## UGP2 (UTP--glucose-1-phosphate uridylyltransferase) in Chlorocebus sabaeus

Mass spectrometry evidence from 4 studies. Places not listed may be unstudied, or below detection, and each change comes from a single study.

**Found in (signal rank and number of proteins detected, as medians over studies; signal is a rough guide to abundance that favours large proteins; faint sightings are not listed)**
• Vero E6 cells (Chlorocebus sabaeus with Severe acute respiratory syndrome coronavirus 2); no. 680 of 4400 (3 studies, 550 to 1400)
• COS-7 cells; no. 1700 of 7900 (1 study)
• Vero E6 cells; no. 1400 of 5100 (2 studies, 1300 to 1500)